## Chmp4c (Charged multivesicular body protein 4c) in Rattus norvegicus [Q569C1]

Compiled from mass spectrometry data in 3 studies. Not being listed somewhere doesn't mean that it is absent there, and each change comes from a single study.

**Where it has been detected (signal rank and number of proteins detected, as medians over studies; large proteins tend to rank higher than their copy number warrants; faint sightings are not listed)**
* ependymal cells: #510 of 1100 (1 study)
* kidney tubules: #2600 of 5900 (1 study)
* bone marrow mesenchymal stromal cells: #5100 of 7300 (1 study)